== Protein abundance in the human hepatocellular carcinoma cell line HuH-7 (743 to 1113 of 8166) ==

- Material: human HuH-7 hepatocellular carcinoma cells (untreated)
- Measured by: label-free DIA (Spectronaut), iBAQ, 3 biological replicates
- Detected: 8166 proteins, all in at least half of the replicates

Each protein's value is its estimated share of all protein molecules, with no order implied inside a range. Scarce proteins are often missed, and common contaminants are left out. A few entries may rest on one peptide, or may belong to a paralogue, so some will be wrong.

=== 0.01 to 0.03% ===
gene,name
A1CF,APOBEC1 complementation factor
ABCB6,ATP-binding cassette sub-family B member 6
ABCE1,ATP-binding cassette sub-family E member 1
ACAA2,"3-ketoacyl-CoA thiolase, mitochondrial"
ACADSB,"Short/branched chain specific acyl-CoA dehydrogenase, mitochondrial"
ACAT1,"Acetyl-CoA acetyltransferase, mitochondrial"
ACSL4,Long-chain-fatty-acid--CoA ligase 4
ACTL6A,Actin-like protein 6A
ACTR1B,Beta-centractin
AGPS,"Alkyldihydroxyacetonephosphate synthase, peroxisomal"
AIFM1,"Apoptosis-inducing factor 1, mitochondrial"
AIMP1,Aminoacyl tRNA synthase complex-interacting multifunctional protein 1
AK1,Adenylate kinase isoenzyme 1
AK3,"GTP:AMP phosphotransferase AK3, mitochondrial"
ALDH3A2,Aldehyde dehydrogenase family 3 member A2
ALDH7A1,Alpha-aminoadipic semialdehyde dehydrogenase
ANXA1,Annexin A1
ANXA7,Annexin A7
AP1M1,AP-1 complex subunit mu-1
API5,Apoptosis inhibitor 5
APMAP,Adipocyte plasma membrane-associated protein
ARID3A,AT-rich interactive domain-containing protein 3A
ARPC1B,Actin-related protein 2/3 complex subunit 1B
ASNS,Asparagine synthetase [glutamine-hydrolyzing]
ATAD3A,ATPase family AAA domain-containing protein 3A
ATL3,Atlastin-3
ATP1B3,Sodium/potassium-transporting ATPase subunit beta-3
ATP5PB,"ATP synthase peripheral stalk subunit b, mitochondrial"
ATP6V1E1,V-type proton ATPase subunit E 1
ATP6V1G1,V-type proton ATPase subunit G 1
ATXN2L,Ataxin-2-like protein
BCAM,Basal cell adhesion molecule
BCAP31,B-cell receptor-associated protein 31
BCLAF1,Bcl-2-associated transcription factor 1
BIN1,Myc box-dependent-interacting protein 1
BLMH,Bleomycin hydrolase
BTF3,Transcription factor BTF3
BZW1,eIF5-mimic protein 2
CAPG,Macrophage-capping protein
CAPNS1,Calpain small subunit 1
CAPZA2,F-actin-capping protein subunit alpha-2
CCDC124,Coiled-coil domain-containing protein 124
CCDC86,Coiled-coil domain-containing protein 86
CFL2,Cofilin-2
CHMP5,Charged multivesicular body protein 5
CHORDC1,Cysteine and histidine-rich domain-containing protein 1
CKS1B,Cyclin-dependent kinases regulatory subunit 1
CKS2,Cyclin-dependent kinases regulatory subunit 2
CLIC4,Chloride intracellular channel protein 4
CLNS1A,Methylosome subunit pICln
COPB1,Coatomer subunit beta
COPB2,Coatomer subunit beta'
COPG1,Coatomer subunit gamma-1
COPS8,COP9 signalosome complex subunit 8
CREB1,Cyclic AMP-responsive element-binding protein 1
CRIP1,Cysteine-rich protein 1
CSNK2A1,Casein kinase II subunit alpha
CSRP2,Cysteine and glycine-rich protein 2
CYB5B,Cytochrome b5 type B
CYP51A1,Lanosterol 14-alpha demethylase
DAZAP1,DAZ-associated protein 1
DDAH2,Putative hydrolase DDAH2
DDX1,ATP-dependent RNA helicase DDX1
DEK,Protein DEK
DHCR24,Delta(24)-sterol reductase
DNAJB11,DnaJ homolog subfamily B member 11
DNAJC8,DnaJ homolog subfamily C member 8
DNAJC9,DnaJ homolog subfamily C member 9
DNM1L,Dynamin-1-like protein
DNM2,Dynamin-2
DRG1,Developmentally-regulated GTP-binding protein 1
DYNC1LI1,Cytoplasmic dynein 1 light intermediate chain 1
ECH1,"Delta(3,5)-Delta(2,4)-dienoyl-CoA isomerase, mitochondrial"
ECI1,"Enoyl-CoA delta isomerase 1, mitochondrial"
EEF1E1,Eukaryotic translation elongation factor 1 epsilon-1
EIF3D,Eukaryotic translation initiation factor 3 subunit D
EIF3E,Eukaryotic translation initiation factor 3 subunit E
EIF3H,Eukaryotic translation initiation factor 3 subunit H
EIF3J,Eukaryotic translation initiation factor 3 subunit J
EIF3K,Eukaryotic translation initiation factor 3 subunit K
EIF3L,Eukaryotic translation initiation factor 3 subunit L
EIF4E,Eukaryotic translation initiation factor 4E
EIF4G2,Eukaryotic translation initiation factor 4 gamma 2
ELOB,Elongin-B
ELOC,Elongin-C
EPB41L2,Band 4.1-like protein 2
EPRS1,Bifunctional glutamate/proline--tRNA ligase
ERGIC1,Endoplasmic reticulum-Golgi intermediate compartment protein 1
ERLIN2,Erlin-2
ERP44,Endoplasmic reticulum resident protein 44
ESD,S-formylglutathione hydrolase
ETF1,Eukaryotic peptide chain release factor subunit 1
FARSA,Phenylalanine--tRNA ligase alpha subunit
FARSB,Phenylalanine--tRNA ligase beta subunit
FBL,rRNA 2'-O-methyltransferase fibrillarin
FH,"Fumarate hydratase, mitochondrial"
FLNC,Filamin-C
FUBP3,Far upstream element-binding protein 3
G6PD,Glucose-6-phosphate 1-dehydrogenase
GARS1,Glycine--tRNA ligase
GART,Trifunctional purine biosynthetic protein adenosine-3
GATM,"Glycine amidinotransferase, mitochondrial"
GCLM,Glutamate--cysteine ligase regulatory subunit
GEMIN2,Gem-associated protein 2
GET3,ATPase GET3
GMFB,Glia maturation factor beta
GNAS,Guanine nucleotide-binding protein G(s) subunit alpha isoforms short
GNB2,Guanine nucleotide-binding protein G(I)/G(S)/G(T) subunit beta-2
GORASP2,Golgi reassembly-stacking protein 2
GRB2,Growth factor receptor-bound protein 2
GRPEL1,"GrpE protein homolog 1, mitochondrial"
GSPT1,Eukaryotic peptide chain release factor GTP-binding subunit ERF3A
GSTK1,Glutathione S-transferase kappa 1
GSTM1,Glutathione S-transferase Mu 1
GSTM3,Glutathione S-transferase Mu 3
GTF2I,General transcription factor II-I
H1-0,Histone H1.0
H2AC21,Histone H2A type 2-B
HACD3,Very-long-chain (3R)-3-hydroxyacyl-CoA dehydratase 3
HADH,"Hydroxyacyl-coenzyme A dehydrogenase, mitochondrial"
HDAC1,Histone deacetylase 1
HGD,"Homogentisate 1,2-dioxygenase"
HINT2,Adenosine 5'-monophosphoramidase HINT2
HM13,Signal peptide peptidase
HMGA1,High mobility group protein HMG-I/HMG-Y
HMGCS2,"Hydroxymethylglutaryl-CoA synthase, mitochondrial"
HNRNPUL2,Heterogeneous nuclear ribonucleoprotein U-like protein 2
HP1BP3,Heterochromatin protein 1-binding protein 3
IARS1,"Isoleucine--tRNA ligase, cytoplasmic"
ICAM1,Intercellular adhesion molecule 1
IDH3A,"Isocitrate dehydrogenase [NAD] subunit alpha, mitochondrial"
IDI1,Isopentenyl-diphosphate Delta-isomerase 1
IGF2BP2,Insulin-like growth factor 2 mRNA-binding protein 2
IMMT,MICOS complex subunit MIC60
IMP4,U3 small nucleolar ribonucleoprotein protein IMP4
IPO5,Importin-5
IQGAP1,Ras GTPase-activating-like protein IQGAP1
ISOC1,Isochorismatase domain-containing protein 1
ITPA,Inosine triphosphate pyrophosphatase
JPT1,Jupiter microtubule associated homolog 1
KIF5B,Kinesin-1 heavy chain
KTN1,Kinectin
LAMP1,Lysosome-associated membrane glycoprotein 1
LDHB,L-lactate dehydrogenase B chain
LRPPRC,"Leucine-rich PPR motif-containing protein, mitochondrial"
LRRC47,Leucine-rich repeat-containing protein 47
LSM4,U6 snRNA-associated Sm-like protein LSm4
LSM8,U6 snRNA-associated Sm-like protein LSm8
LSS,Lanosterol synthase
LUC7L2,Putative RNA-binding protein Luc7-like 2
LYPLA2,Acyl-protein thioesterase 2
MAGOHB,Protein mago nashi homolog 2
MANF,Mesencephalic astrocyte-derived neurotrophic factor
MAOB,Amine oxidase [flavin-containing] B
MARCKSL1,MARCKS-related protein
MARS1,"Methionine--tRNA ligase, cytoplasmic"
MIX23,Protein MIX23
MRPL11,Large ribosomal subunit protein uL11m
MRPS34,Small ribosomal subunit protein mS34
MTCH2,Mitochondrial carrier homolog 2
MYCBP,c-Myc-binding protein
MYG1,MYG1 exonuclease
NAA50,N-alpha-acetyltransferase 50
NANS,N-acetylneuraminate-9-phosphate synthase
NAPA,Alpha-soluble NSF attachment protein
NASP,Nuclear autoantigenic sperm protein
NDUFA4,Cytochrome c oxidase subunit NDUFA4
NDUFA8,NADH dehydrogenase [ubiquinone] 1 alpha subcomplex subunit 8
NDUFB4,NADH dehydrogenase [ubiquinone] 1 beta subcomplex subunit 4
NMT1,Glycylpeptide N-tetradecanoyltransferase 1
NOP56,Nucleolar protein 56
NPEPPS,Puromycin-sensitive aminopeptidase
NUDT5,ADP-sugar pyrophosphatase
NUP58,Nucleoporin p58/p45
OSBP,Oxysterol-binding protein 1
OSTC,Oligosaccharyltransferase complex subunit OSTC
OTUB1,Ubiquitin thioesterase OTUB1
P4HA1,Prolyl 4-hydroxylase subunit alpha-1
PABPC4,Polyadenylate-binding protein 4
PABPN1,Polyadenylate-binding protein 2
PAH,Phenylalanine-4-hydroxylase
PAK2,Serine/threonine-protein kinase PAK 2
PCYT2,Ethanolamine-phosphate cytidylyltransferase
PEA15,Astrocytic phosphoprotein PEA-15
PFDN1,Prefoldin subunit 1
PFDN2,Prefoldin subunit 2
PFDN4,Prefoldin subunit 4
PFDN6,Prefoldin subunit 6
PFKL,"ATP-dependent 6-phosphofructokinase, liver type"
PGM3,Phosphoacetylglucosamine mutase
PGRMC1,Membrane-associated progesterone receptor component 1
PGRMC2,Membrane-associated progesterone receptor component 2
PIR,Pirin
PITPNB,Phosphatidylinositol transfer protein beta isoform
PLPBP,Pyridoxal phosphate homeostasis protein
PLS3,Plastin-3
PON2,Serum paraoxonase/arylesterase 2
PPIL1,Peptidyl-prolyl cis-trans isomerase-like 1
PPP1CC,Serine/threonine-protein phosphatase PP1-gamma catalytic subunit
PQBP1,Polyglutamine-binding protein 1
PRKAR1A,cAMP-dependent protein kinase type I-alpha regulatory subunit
PRMT5,Protein arginine N-methyltransferase 5
PSMD12,26S proteasome non-ATPase regulatory subunit 12
PSMD13,26S proteasome non-ATPase regulatory subunit 13
PSMD4,26S proteasome non-ATPase regulatory subunit 4
PSMD5,26S proteasome non-ATPase regulatory subunit 5
PSMD6,26S proteasome non-ATPase regulatory subunit 6
PSMD7,26S proteasome non-ATPase regulatory subunit 7
PSMD8,26S proteasome non-ATPase regulatory subunit 8
PTGR1,Prostaglandin reductase 1
PYCR1,"Pyrroline-5-carboxylate reductase 1, mitochondrial"
PYGB,"Glycogen phosphorylase, brain form"
PYGL,"Glycogen phosphorylase, liver form"
PYM1,Partner of Y14 and mago
QPRT,Nicotinate-nucleotide pyrophosphorylase [carboxylating]
RAB10,Ras-related protein Rab-10
RAB18,Ras-related protein Rab-18
RAB1A,Ras-related protein Rab-1A
RAB5C,Ras-related protein Rab-5C
RANGAP1,Ran GTPase-activating protein 1
RBM39,RNA-binding protein 39
RBM4B,RNA-binding protein 4B
RBPMS,RNA-binding protein with multiple splicing
RBX1,E3 ubiquitin-protein ligase RBX1
REEP5,Receptor expression-enhancing protein 5
RHEB,GTP-binding protein Rheb
RIDA,2-iminobutanoate/2-iminopropanoate deaminase
RNH1,Ribonuclease inhibitor
RPA3,Replication protein A 14 kDa subunit
RSL1D1,Ribosomal L1 domain-containing protein 1
RSU1,Ras suppressor protein 1
RTN4,Reticulon-4
RTRAF,"RNA transcription, translation and transport factor protein"
S100A13,Protein S100-A13
SAE1,SUMO-activating enzyme subunit 1
SAFB2,Scaffold attachment factor B2
SAP18,Histone deacetylase complex subunit SAP18
SCAMP3,Secretory carrier-associated membrane protein 3
SCCPDH,Saccharopine dehydrogenase-like oxidoreductase
SDHB,"Succinate dehydrogenase [ubiquinone] iron-sulfur subunit, mitochondrial"
SEC11A,Signal peptidase complex catalytic subunit SEC11A
SEC23A,Protein transport protein Sec23A
SEC31A,Protein transport protein Sec31A
SEPTIN7,Septin-7
SERPINB1,Leukocyte elastase inhibitor
SF3A1,Splicing factor 3A subunit 1
SF3A3,Splicing factor 3A subunit 3
SF3B1,Splicing factor 3B subunit 1
SF3B3,Splicing factor 3B subunit 3
SFXN1,Sideroflexin-1
SLC25A11,Mitochondrial 2-oxoglutarate/malate carrier protein
SLC39A14,Metal cation symporter ZIP14
SMS,Spermine synthase
SNX2,Sorting nexin-2
SPCS1,Signal peptidase complex subunit 1
SQSTM1,Sequestosome-1
SRI,Sorcin
SRPRB,Signal recognition particle receptor subunit beta
SRSF11,Serine/arginine-rich splicing factor 11
SRSF5,Serine/arginine-rich splicing factor 5
SSRP1,FACT complex subunit SSRP1
STOM,Stomatin
STX7,Syntaxin-7
SUMO1,Small ubiquitin-related modifier 1
TARS1,"Threonine--tRNA ligase 1, cytoplasmic"
TBCB,Tubulin-folding cofactor B
TFAM,"Transcription factor A, mitochondrial"
TGFBR2,TGF-beta receptor type-2
TIA1,Cytotoxic granule associated RNA binding protein TIA1
TMCO1,Calcium load-activated calcium channel
TMED5,Transmembrane emp24 domain-containing protein 5
TMED9,Transmembrane emp24 domain-containing protein 9
TMEM258,Dolichyl-diphosphooligosaccharide--protein glycosyltransferase subunit TMEM258
TMX1,Thioredoxin-related transmembrane protein 1
TMX2,Thioredoxin-related transmembrane protein 2
TOMM34,Mitochondrial import receptor subunit TOM34
TOMM70,Mitochondrial import receptor subunit TOM70
TRIR,Telomerase RNA component interacting RNase
TRMT112,Multifunctional methyltransferase subunit TRM112-like protein
TSN,Translin
TWF1,Twinfilin-1
TXNRD1,"Thioredoxin reductase 1, cytoplasmic"
U2SURP,U2 snRNP-associated SURP motif-containing protein
UBA2,SUMO-activating enzyme subunit 2
UBAP2L,Ubiquitin-associated protein 2-like
UBE2D2,Ubiquitin-conjugating enzyme E2 D2
UBE2V2,Ubiquitin-conjugating enzyme E2 variant 2
UBXN1,UBX domain-containing protein 1
UPF1,Regulator of nonsense transcripts 1
UQCRC2,"Cytochrome b-c1 complex subunit 2, mitochondrial"
UQCRFS1,"Cytochrome b-c1 complex subunit Rieske, mitochondrial"
USO1,General vesicular transport factor p115
USP5,Ubiquitin carboxyl-terminal hydrolase 5
VAPB,Vesicle-associated membrane protein-associated protein B/C
VASP,Vasodilator-stimulated phosphoprotein
VSNL1,Visinin-like protein 1
WDR77,Methylosome protein WDR77
XRN2,5'-3' exoribonuclease 2
YARS1,"Tyrosine--tRNA ligase, cytoplasmic"

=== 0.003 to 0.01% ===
symbol,protein
ACO2,"Aconitate hydratase, mitochondrial"
ADD1,Alpha-adducin
AIMP2,Aminoacyl tRNA synthase complex-interacting multifunctional protein 2
ATOX1,Copper transport protein ATOX1
ATP5MK,"ATP synthase F(0) complex subunit k, mitochondrial"
BOP1,Ribosome biogenesis protein BOP1
CHMP4B,Charged multivesicular body protein 4b
CLINT1,Clathrin interactor 1
CPOX,"Oxygen-dependent coproporphyrinogen-III oxidase, mitochondrial"
CTNNA1,Catenin alpha-1
CYB5A,Cytochrome b5
DDX6,Probable ATP-dependent RNA helicase DDX6
DUSP9,Dual specificity protein phosphatase 9
EBNA1BP2,Probable rRNA-processing protein EBP2
ENSA,Alpha-endosulfine
FSCN1,Fascin
GNG12,Guanine nucleotide-binding protein G(I)/G(S)/G(O) subunit gamma-12
GNS,N-acetylglucosamine-6-sulfatase
HARS1,"Histidine--tRNA ligase, cytoplasmic"
HEBP2,Heme-binding protein 2
HNRNPUL1,Heterogeneous nuclear ribonucleoprotein U-like protein 1
IMPA1,Inositol monophosphatase 1
IRGQ,Immunity-related GTPase family Q protein
LCP1,Plastin-2
LETM1,Mitochondrial proton/calcium exchanger protein
LIN7A,Protein lin-7 homolog A
MICOS13,MICOS complex subunit MIC13
MPC2,Mitochondrial pyruvate carrier 2
MRFAP1,MORF4 family-associated protein 1
MRTO4,mRNA turnover protein 4 homolog
MTHFSD,Methenyltetrahydrofolate synthase domain-containing protein
NAGK,N-acetyl-D-glucosamine kinase
NAMPT,Nicotinamide phosphoribosyltransferase
NAXE,NAD(P)H-hydrate epimerase
NDRG1,Protein NDRG1
NDUFA13,NADH dehydrogenase [ubiquinone] 1 alpha subcomplex subunit 13
NDUFA5,NADH dehydrogenase [ubiquinone] 1 alpha subcomplex subunit 5
NDUFS3,"NADH dehydrogenase [ubiquinone] iron-sulfur protein 3, mitochondrial"
NOP2,28S rRNA (cytosine(4447)-C(5))-methyltransferase
NOP58,Nucleolar protein 58
NPC2,NPC intracellular cholesterol transporter 2
NSF,Vesicle-fusing ATPase
PACSIN2,Protein kinase C and casein kinase substrate in neurons protein 2
PAIP1,Polyadenylate-binding protein-interacting protein 1
PDLIM7,PDZ and LIM domain protein 7
PGAM5,"Serine/threonine-protein phosphatase PGAM5, mitochondrial"
PGM1,Phosphoglucomutase-1
PLD3,5'-3' exonuclease PLD3
PRXL2A,Peroxiredoxin-like 2A
PSMD1,26S proteasome non-ATPase regulatory subunit 1
PTPA,Serine/threonine-protein phosphatase 2A activator
RAB21,Ras-related protein Rab-21
RCC2,Protein RCC2
RPL37A,Large ribosomal subunit protein eL43
RPRD1A,Regulation of nuclear pre-mRNA domain-containing protein 1A
RPRD1B,Regulation of nuclear pre-mRNA domain-containing protein 1B
SEC24C,Protein transport protein Sec24C
SLC25A13,"Electrogenic aspartate/glutamate antiporter SLC25A13, mitochondrial"
SPCS2,Signal peptidase complex subunit 2
SRRT,Serrate RNA effector molecule homolog
STAT1,Signal transducer and activator of transcription 1-alpha/beta
STT3A,Dolichyl-diphosphooligosaccharide--protein glycosyltransferase subunit STT3A
SYAP1,Synapse-associated protein 1
TECR,Very-long-chain enoyl-CoA reductase
TIMM44,Mitochondrial import inner membrane translocase subunit TIM44
TJP2,Tight junction protein 2
TMOD3,Tropomodulin-3
TRAP1,"Heat shock protein 75 kDa, mitochondrial"
TUBB3,Tubulin beta-3 chain
UBQLN1,Ubiquilin-1
UQCRB,Cytochrome b-c1 complex subunit 7
VPS26A,Vacuolar protein sorting-associated protein 26A